Title: 3-Methylcatechol

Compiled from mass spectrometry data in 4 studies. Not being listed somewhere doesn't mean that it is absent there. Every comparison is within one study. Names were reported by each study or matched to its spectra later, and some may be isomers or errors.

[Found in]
jejunum lumen (Homo sapiens)	1 study
intestinal lumen (Homo sapiens)	1 study
stool (Homo sapiens)	1 study
urine (Homo sapiens)	1 study
blood serum (Mus musculus with Anaerostipes sp.)	1 study
blood serum (Mus musculus with Citrobacter portucalensis)	1 study